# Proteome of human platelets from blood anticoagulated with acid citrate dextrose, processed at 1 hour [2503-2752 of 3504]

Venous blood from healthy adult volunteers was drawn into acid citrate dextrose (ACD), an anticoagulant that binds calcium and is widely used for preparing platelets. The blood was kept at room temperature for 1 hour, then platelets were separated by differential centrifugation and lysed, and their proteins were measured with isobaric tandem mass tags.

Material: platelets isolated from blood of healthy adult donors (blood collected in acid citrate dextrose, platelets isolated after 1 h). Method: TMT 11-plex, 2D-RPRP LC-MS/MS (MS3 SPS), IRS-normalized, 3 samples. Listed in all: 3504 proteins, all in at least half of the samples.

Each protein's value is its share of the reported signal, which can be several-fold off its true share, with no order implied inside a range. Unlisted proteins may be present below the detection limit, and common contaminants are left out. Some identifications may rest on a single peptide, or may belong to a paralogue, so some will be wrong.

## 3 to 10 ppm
{"gene": "ABLIM1", "protein": "Actin-binding LIM protein 1"}
{"gene": "ACP2", "protein": "Lysosomal acid phosphatase"}
{"gene": "ACYP2", "protein": "Acylphosphatase-2"}
{"gene": "ADRM1", "protein": "Proteasomal ubiquitin receptor ADRM1"}
{"gene": "AGTRAP", "protein": "Type-1 angiotensin II receptor-associated protein"}
{"gene": "ALCAM", "protein": "CD166 antigen"}
{"gene": "ALDH3A2", "protein": "Aldehyde dehydrogenase family 3 member A2"}
{"gene": "ALDH7A1", "protein": "Alpha-aminoadipic semialdehyde dehydrogenase"}
{"gene": "ALG10", "protein": "Dol-P-Glc:Glc(2)Man(9)GlcNAc(2)-PP-Dol alpha-1,2-glucosyltransferase"}
{"gene": "ALG11", "protein": "GDP-Man:Man(3)GlcNAc(2)-PP-Dol alpha-1,2-mannosyltransferase"}
{"gene": "AMBP", "protein": "Protein AMBP"}
{"gene": "ANPEP", "protein": "Aminopeptidase N"}
{"gene": "AP2S1", "protein": "AP-2 complex subunit sigma"}
{"gene": "APCS", "protein": "Serum amyloid P-component"}
{"gene": "APOC1", "protein": "Apolipoprotein C-I"}
{"gene": "ARHGAP15", "protein": "Rho GTPase-activating protein 15"}
{"gene": "ARHGAP25", "protein": "Rho GTPase-activating protein 25"}
{"gene": "ARHGEF10", "protein": "Rho guanine nucleotide exchange factor 10"}
{"gene": "ARL15", "protein": "ADP-ribosylation factor-like protein 15"}
{"gene": "ARL2", "protein": "ADP-ribosylation factor-like protein 2"}
{"gene": "ARMC10", "protein": "Armadillo repeat-containing protein 10"}
{"gene": "ASCC3", "protein": "Activating signal cointegrator 1 complex subunit 3"}
{"gene": "ASRGL1", "protein": "Isoaspartyl peptidase/L-asparaginase"}
{"gene": "ATG5", "protein": "Autophagy protein 5"}
{"gene": "ATP5F1D", "protein": "ATP synthase F(1) complex subunit delta, mitochondrial"}
{"gene": "BCAT2", "protein": "Branched-chain-amino-acid aminotransferase, mitochondrial"}
{"gene": "BLTP3A", "protein": "Bridge-like lipid transfer protein family member 3A"}
{"gene": "C6orf47", "protein": "Uncharacterized protein C6orf47"}
{"gene": "C8A", "protein": "Complement component C8 alpha chain"}
{"gene": "C8B", "protein": "Complement component C8 beta chain"}
{"gene": "CARD6", "protein": "Caspase recruitment domain-containing protein 6"}
{"gene": "CARM1", "protein": "Histone-arginine methyltransferase CARM1"}
{"gene": "CASP2", "protein": "Caspase-2"}
{"gene": "CCDC88A", "protein": "Girdin"}
{"gene": "CD38", "protein": "ADP-ribosyl cyclase/cyclic ADP-ribose hydrolase 1"}
{"gene": "CDC16", "protein": "Cell division cycle protein 16 homolog"}
{"gene": "CDIPT", "protein": "CDP-diacylglycerol--inositol 3-phosphatidyltransferase"}
{"gene": "CEP131", "protein": "Centrosomal protein of 131 kDa"}
{"gene": "CEP41", "protein": "Centrosomal protein of 41 kDa"}
{"gene": "CHMP6", "protein": "Charged multivesicular body protein 6"}
{"gene": "CLN6", "protein": "Ceroid-lipofuscinosis neuronal protein 6"}
{"gene": "CLPP", "protein": "ATP-dependent Clp protease proteolytic subunit, mitochondrial"}
{"gene": "CLSTN1", "protein": "Calsyntenin-1"}
{"gene": "COG1", "protein": "Conserved oligomeric Golgi complex subunit 1"}
{"gene": "COG4", "protein": "Conserved oligomeric Golgi complex subunit 4"}
{"gene": "COG6", "protein": "Conserved oligomeric Golgi complex subunit 6"}
{"gene": "COG7", "protein": "Conserved oligomeric Golgi complex subunit 7"}
{"gene": "COMMD4", "protein": "COMM domain-containing protein 4"}
{"gene": "CPOX", "protein": "Oxygen-dependent coproporphyrinogen-III oxidase, mitochondrial"}
{"gene": "CRADD", "protein": "Death domain-containing protein CRADD"}
{"gene": "CRBN", "protein": "Protein cereblon"}
{"gene": "CRYZL1", "protein": "Quinone oxidoreductase-like protein 1"}
{"gene": "CTDSP1", "protein": "Carboxy-terminal domain RNA polymerase II polypeptide A small phosphatase 1"}
{"gene": "CYB5A", "protein": "Cytochrome b5"}
{"gene": "DCTN5", "protein": "Dynactin subunit 5"}
{"gene": "DDX18", "protein": "ATP-dependent RNA helicase DDX18"}
{"gene": "DHRS11", "protein": "Dehydrogenase/reductase SDR family member 11"}
{"gene": "DIPK2A", "protein": "Divergent protein kinase domain 2A"}
{"gene": "DIS3L2", "protein": "DIS3-like exonuclease 2"}
{"gene": "DKK1", "protein": "Dickkopf-related protein 1"}
{"gene": "DNASE2", "protein": "Deoxyribonuclease-2-alpha"}
{"gene": "DNPH1", "protein": "5-hydroxymethyl-dUMP N-hydrolase"}
{"gene": "DYNC1I2", "protein": "Cytoplasmic dynein 1 intermediate chain 2"}
{"gene": "DYNC1LI2", "protein": "Cytoplasmic dynein 1 light intermediate chain 2"}
{"gene": "DYNLRB1", "protein": "Dynein light chain roadblock-type 1"}
{"gene": "EDC4", "protein": "Enhancer of mRNA-decapping protein 4"}
{"gene": "EEF1E1", "protein": "Eukaryotic translation elongation factor 1 epsilon-1"}
{"gene": "EFL1", "protein": "Elongation factor-like GTPase 1"}
{"gene": "EIF1AX", "protein": "Eukaryotic translation initiation factor 1A, X-chromosomal"}
{"gene": "EIF2AK2", "protein": "Interferon-induced, double-stranded RNA-activated protein kinase"}
{"gene": "EIF2B2", "protein": "Translation initiation factor eIF2B subunit beta"}
{"gene": "EIF3G", "protein": "Eukaryotic translation initiation factor 3 subunit G"}
{"gene": "EIF6", "protein": "Eukaryotic translation initiation factor 6"}
{"gene": "EIPR1", "protein": "EARP and GARP complex-interacting protein 1"}
{"gene": "ELANE", "protein": "Neutrophil elastase"}
{"gene": "EPDR1", "protein": "Mammalian ependymin-related protein 1"}
{"gene": "EPHX1", "protein": "Epoxide hydrolase 1"}
{"gene": "EPS8", "protein": "Epidermal growth factor receptor kinase substrate 8"}
{"gene": "EPX", "protein": "Eosinophil peroxidase"}
{"gene": "FADD", "protein": "FAS-associated death domain protein"}
{"gene": "FAF2", "protein": "FAS-associated factor 2"}
{"gene": "FAM234A", "protein": "Protein FAM234A"}
{"gene": "FBXO7", "protein": "F-box only protein 7"}
{"gene": "FECH", "protein": "Ferrochelatase, mitochondrial"}
{"gene": "FPGT", "protein": "Fucose-1-phosphate guanylyltransferase"}
{"gene": "FRMD8", "protein": "FERM domain-containing protein 8"}
{"gene": "GALNT7", "protein": "N-acetylgalactosaminyltransferase 7"}
{"gene": "GATD1", "protein": "Glutamine amidotransferase-like class 1 domain-containing protein 1"}
{"gene": "GCC1", "protein": "GRIP and coiled-coil domain-containing protein 1"}
{"gene": "GCLC", "protein": "Glutamate--cysteine ligase catalytic subunit"}
{"gene": "GCN1", "protein": "Stalled ribosome sensor GCN1"}
{"gene": "GNPNAT1", "protein": "Glucosamine 6-phosphate N-acetyltransferase"}
{"gene": "GOLGA3", "protein": "Golgin subfamily A member 3"}
{"gene": "GOSR2", "protein": "Golgi SNAP receptor complex member 2"}
{"gene": "GRK5", "protein": "G protein-coupled receptor kinase 5"}
{"gene": "GTF3C5", "protein": "General transcription factor 3C polypeptide 5"}
{"gene": "H1-5", "protein": "Histone H1.5"}
{"gene": "HCFC1", "protein": "Host cell factor 1"}
{"gene": "HM13", "protein": "Signal peptide peptidase"}
{"gene": "HS1BP3", "protein": "HCLS1-binding protein 3"}
{"gene": "HSDL2", "protein": "Hydroxysteroid dehydrogenase-like protein 2"}
{"gene": "IGFBP2", "protein": "Insulin-like growth factor-binding protein 2"}
{"gene": "IGLV1-47", "protein": "Immunoglobulin lambda variable 1-47"}
{"gene": "IKBIP", "protein": "Inhibitor of nuclear factor kappa-B kinase-interacting protein"}
{"gene": "IL6ST", "protein": "Interleukin-6 receptor subunit beta"}
{"gene": "INPP5K", "protein": "Inositol polyphosphate 5-phosphatase K"}
{"gene": "IQGAP1", "protein": "Ras GTPase-activating-like protein IQGAP1"}
{"gene": "ISYNA1", "protein": "Inositol-3-phosphate synthase 1"}
{"gene": "ITIH1", "protein": "Inter-alpha-trypsin inhibitor heavy chain H1"}
{"gene": "ITM2B", "protein": "Integral membrane protein 2B"}
{"gene": "ITSN1", "protein": "Intersectin-1"}
{"gene": "JAK1", "protein": "Tyrosine-protein kinase JAK1"}
{"gene": "KPNA3", "protein": "Importin subunit alpha-4"}
{"gene": "L3HYPDH", "protein": "Trans-3-hydroxy-L-proline dehydratase"}
{"gene": "LAMB2", "protein": "Laminin subunit beta-2"}
{"gene": "LAT", "protein": "Linker for activation of T-cells family member 1"}
{"gene": "LGALS3", "protein": "Galectin-3"}
{"gene": "LHFPL2", "protein": "LHFPL tetraspan subfamily member 2 protein"}
{"gene": "LMBRD2", "protein": "G-protein coupled receptor-associated protein LMBRD2"}
{"gene": "LNPK", "protein": "Endoplasmic reticulum junction formation protein lunapark"}
{"gene": "LRRC32", "protein": "Transforming growth factor beta activator LRRC32"}
{"gene": "LSS", "protein": "Lanosterol synthase"}
{"gene": "LYST", "protein": "Lysosomal-trafficking regulator"}
{"gene": "MAN2B1", "protein": "Lysosomal alpha-mannosidase"}
{"gene": "MAPK9", "protein": "Mitogen-activated protein kinase 9"}
{"gene": "MARK3", "protein": "MAP/microtubule affinity-regulating kinase 3"}
{"gene": "MAST4", "protein": "Microtubule-associated serine/threonine-protein kinase 4"}
{"gene": "MAT2A", "protein": "S-adenosylmethionine synthase isoform type-2"}
{"gene": "MAT2B", "protein": "Methionine adenosyltransferase 2 subunit beta"}
{"gene": "MFF", "protein": "Mitochondrial fission factor"}
{"gene": "MFSD10", "protein": "Major facilitator superfamily domain-containing protein 10"}
{"gene": "MGAT4B", "protein": "Alpha-1,3-mannosyl-glycoprotein 4-beta-N-acetylglucosaminyltransferase B"}
{"gene": "MMAB", "protein": "Corrinoid adenosyltransferase MMAB"}
{"gene": "MMUT", "protein": "Methylmalonyl-CoA mutase, mitochondrial"}
{"gene": "MRPL3", "protein": "Large ribosomal subunit protein uL3m"}
{"gene": "MTOR", "protein": "Serine/threonine-protein kinase mTOR"}
{"gene": "MTSS2", "protein": "Protein MTSS 2"}
{"gene": "NAA80", "protein": "N-alpha-acetyltransferase 80"}
{"gene": "NCOA7", "protein": "Nuclear receptor coactivator 7"}
{"gene": "NDST1", "protein": "Bifunctional heparan sulfate N-deacetylase/N-sulfotransferase 1"}
{"gene": "NDUFA13", "protein": "NADH dehydrogenase [ubiquinone] 1 alpha subcomplex subunit 13"}
{"gene": "NDUFA3", "protein": "NADH dehydrogenase [ubiquinone] 1 alpha subcomplex subunit 3"}
{"gene": "NDUFA6", "protein": "NADH dehydrogenase [ubiquinone] 1 alpha subcomplex subunit 6"}
{"gene": "NDUFB4", "protein": "NADH dehydrogenase [ubiquinone] 1 beta subcomplex subunit 4"}
{"gene": "NDUFS4", "protein": "NADH dehydrogenase [ubiquinone] iron-sulfur protein 4, mitochondrial"}
{"gene": "NEDD4", "protein": "E3 ubiquitin-protein ligase NEDD4"}
{"gene": "NFATC1", "protein": "Nuclear factor of activated T-cells, cytoplasmic 1"}
{"gene": "NFU1", "protein": "NFU1 iron-sulfur cluster scaffold homolog, mitochondrial"}
{"gene": "NUDCD1", "protein": "NudC domain-containing protein 1"}
{"gene": "OGA", "protein": "Protein O-GlcNAcase"}
{"gene": "ORM2", "protein": "Alpha-1-acid glycoprotein 2"}
{"gene": "OTUD6B", "protein": "Deubiquitinase OTUD6B"}
{"gene": "PDCL3", "protein": "Phosducin-like protein 3"}
{"gene": "PDE12", "protein": "2',5'-phosphodiesterase 12"}
{"gene": "PDPK1", "protein": "3-phosphoinositide-dependent protein kinase 1"}
{"gene": "PDXP", "protein": "Chronophin"}
{"gene": "PDZD8", "protein": "PDZ domain-containing protein 8"}
{"gene": "PFDN5", "protein": "Prefoldin subunit 5"}
{"gene": "PHF3", "protein": "PHD finger protein 3"}
{"gene": "PHKA2", "protein": "Phosphorylase b kinase regulatory subunit alpha, liver isoform"}
{"gene": "PLEKHA2", "protein": "Pleckstrin homology domain-containing family A member 2"}
{"gene": "PNPT1", "protein": "Polyribonucleotide nucleotidyltransferase 1, mitochondrial"}
{"gene": "PON2", "protein": "Serum paraoxonase/arylesterase 2"}
{"gene": "PRG2", "protein": "Bone marrow proteoglycan"}
{"gene": "PRKAB1", "protein": "5'-AMP-activated protein kinase subunit beta-1"}
{"gene": "PRMT1", "protein": "Protein arginine N-methyltransferase 1"}
{"gene": "PRPS1", "protein": "Ribose-phosphate pyrophosphokinase 1"}
{"gene": "PRPSAP1", "protein": "Phosphoribosyl pyrophosphate synthase-associated protein 1"}
{"gene": "PSMG2", "protein": "Proteasome assembly chaperone 2"}
{"gene": "PTGDR", "protein": "Prostaglandin D2 receptor"}
{"gene": "RAB11B", "protein": "Ras-related protein Rab-11B"}
{"gene": "RAB2B", "protein": "Ras-related protein Rab-2B"}
{"gene": "RAB5A", "protein": "Ras-related protein Rab-5A"}
{"gene": "RABGEF1", "protein": "Rab5 GDP/GTP exchange factor"}
{"gene": "RABGGTB", "protein": "Geranylgeranyl transferase type-2 subunit beta"}
{"gene": "RANBP3", "protein": "Ran-binding protein 3"}
{"gene": "RIPOR2", "protein": "Rho family-interacting cell polarization regulator 2"}
{"gene": "RIT1", "protein": "GTP-binding protein Rit1"}
{"gene": "RMND1", "protein": "Required for meiotic nuclear division protein 1 homolog"}
{"gene": "RNF11", "protein": "RING finger protein 11"}
{"gene": "RNF31", "protein": "E3 ubiquitin-protein ligase RNF31"}
{"gene": "RNPEP", "protein": "Aminopeptidase B"}
{"gene": "RPS17", "protein": "Small ribosomal subunit protein eS17"}
{"gene": "S100A11", "protein": "Protein S100-A11"}
{"gene": "SCRN3", "protein": "Secernin-3"}
{"gene": "SDF2", "protein": "Stromal cell-derived factor 2"}
{"gene": "SDHC", "protein": "Succinate dehydrogenase cytochrome b560 subunit, mitochondrial"}
{"gene": "SEC24A", "protein": "Protein transport protein Sec24A"}
{"gene": "SETD3", "protein": "Actin-histidine N-methyltransferase"}
{"gene": "SFXN2", "protein": "Sideroflexin-2"}
{"gene": "SH3PXD2B", "protein": "SH3 and PX domain-containing protein 2B"}
{"gene": "SHPK", "protein": "Sedoheptulokinase"}
{"gene": "SIGIRR", "protein": "Single Ig IL-1-related receptor"}
{"gene": "SIRT2", "protein": "NAD-dependent protein deacetylase sirtuin-2"}
{"gene": "SLC12A5", "protein": "Solute carrier family 12 member 5"}
{"gene": "SLC22A23", "protein": "Solute carrier family 22 member 23"}
{"gene": "SLC25A10", "protein": "Mitochondrial dicarboxylate carrier"}
{"gene": "SLC25A13", "protein": "Electrogenic aspartate/glutamate antiporter SLC25A13, mitochondrial"}
{"gene": "SLC25A46", "protein": "Mitochondrial outer membrane protein SLC25A46"}
{"gene": "SLC35B2", "protein": "Adenosine 3'-phospho 5'-phosphosulfate transporter 1"}
{"gene": "SLIRP", "protein": "SRA stem-loop-interacting RNA-binding protein, mitochondrial"}
{"gene": "SNF8", "protein": "Vacuolar-sorting protein SNF8"}
{"gene": "SNX8", "protein": "Sorting nexin-8"}
{"gene": "SPAST", "protein": "Spastin"}
{"gene": "SPCS1", "protein": "Signal peptidase complex subunit 1"}
{"gene": "SPECC1L", "protein": "Cytospin-A"}
{"gene": "STAM2", "protein": "Signal transducing adapter molecule 2"}
{"gene": "STK25", "protein": "Serine/threonine-protein kinase 25"}
{"gene": "STX10", "protein": "Syntaxin-10"}
{"gene": "STX6", "protein": "Syntaxin-6"}
{"gene": "SYNE1", "protein": "Nesprin-1"}
{"gene": "TARDBP", "protein": "TAR DNA-binding protein 43"}
{"gene": "TARS3", "protein": "Threonine--tRNA ligase 2, cytoplasmic"}
{"gene": "TBC1D8B", "protein": "TBC1 domain family member 8B"}
{"gene": "TBXA2R", "protein": "Thromboxane A2 receptor"}
{"gene": "TDRD5", "protein": "Tudor domain-containing protein 5"}
{"gene": "THG1L", "protein": "Probable tRNA(His) guanylyltransferase"}
{"gene": "THNSL1", "protein": "Threonine synthase-like 1"}
{"gene": "TIMP2", "protein": "Metalloproteinase inhibitor 2"}
{"gene": "TMCO1", "protein": "Calcium load-activated calcium channel"}
{"gene": "TMED1", "protein": "Transmembrane emp24 domain-containing protein 1"}
{"gene": "TMEM165", "protein": "Putative divalent cation/proton antiporter TMEM165"}
{"gene": "TRAPPC2L", "protein": "Trafficking protein particle complex subunit 2-like protein"}
{"gene": "TRAPPC4", "protein": "Trafficking protein particle complex subunit 4"}
{"gene": "TRIP4", "protein": "Activating signal cointegrator 1"}
{"gene": "TRNT1", "protein": "CCA tRNA nucleotidyltransferase 1, mitochondrial"}
{"gene": "TRPM4", "protein": "Transient receptor potential cation channel subfamily M member 4"}
{"gene": "TSPAN15", "protein": "Tetraspanin-15"}
{"gene": "TWSG1", "protein": "Twisted gastrulation protein homolog 1"}
{"gene": "TXNDC17", "protein": "Thioredoxin domain-containing protein 17"}
{"gene": "TXNL4B", "protein": "Thioredoxin-like protein 4B"}
{"gene": "TXNRD2", "protein": "Thioredoxin reductase 2, mitochondrial"}
{"gene": "UBE2I", "protein": "SUMO-conjugating enzyme UBC9"}
{"gene": "UBE2V2", "protein": "Ubiquitin-conjugating enzyme E2 variant 2"}
{"gene": "UFM1", "protein": "Ubiquitin-fold modifier 1"}
{"gene": "UNC13C", "protein": "Protein unc-13 homolog C"}
{"gene": "UPF2", "protein": "Regulator of nonsense transcripts 2"}
{"gene": "USE1", "protein": "Vesicle transport protein USE1"}
{"gene": "VAMP5", "protein": "Vesicle-associated membrane protein 5"}
{"gene": "VCAM1", "protein": "Vascular cell adhesion protein 1"}
{"gene": "VPS16", "protein": "Vacuolar protein sorting-associated protein 16 homolog"}
{"gene": "VPS26C", "protein": "Vacuolar protein sorting-associated protein 26C"}
{"gene": "VPS35L", "protein": "VPS35 endosomal protein-sorting factor-like"}
{"gene": "VPS41", "protein": "Vacuolar protein sorting-associated protein 41 homolog"}
{"gene": "WASF3", "protein": "Actin-binding protein WASF3"}
{"gene": "WASHC2A", "protein": "WASH complex subunit 2A"}
{"gene": "WDR13", "protein": "WD repeat-containing protein 13"}
{"gene": "WWC3", "protein": "Protein WWC3"}
{"gene": "XPO6", "protein": "Exportin-6"}
{"gene": "ZFYVE1", "protein": "Zinc finger FYVE domain-containing protein 1"}